== BCL2 apoptosis regulator (BCL2) in Chlorocebus sabaeus ==

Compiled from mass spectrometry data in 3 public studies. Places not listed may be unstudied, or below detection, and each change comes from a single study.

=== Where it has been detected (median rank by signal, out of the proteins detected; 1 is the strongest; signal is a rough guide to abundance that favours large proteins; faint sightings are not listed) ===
  Vero E6 cells (Chlorocebus sabaeus with Severe acute respiratory syndrome coronavirus 2) — no. 1900 of 5300 (2 studies, 1700 to 2100)
  Vero E6 cells — no. 2100 of 6100 (1 study)
  COS-7 cells — no. 5400 of 7900 (1 study)